== WFDC2 (WAP four-disulfide core domain 2) in Bos taurus ==

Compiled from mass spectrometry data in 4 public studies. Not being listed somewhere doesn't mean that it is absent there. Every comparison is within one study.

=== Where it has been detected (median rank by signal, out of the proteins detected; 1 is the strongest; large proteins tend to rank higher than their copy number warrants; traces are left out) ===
- sperm: no. 160 of 1600 (2 studies, 42 to 280)
- vitreous humor: no. 340 of 1200 (1 study)
- submandibular gland: no. 2200 of 3100 (1 study)

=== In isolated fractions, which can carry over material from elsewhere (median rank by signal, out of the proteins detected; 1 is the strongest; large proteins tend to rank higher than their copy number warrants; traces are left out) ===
- seminal plasma, extracellular vesicles: no. 500 of 1800 (1 study)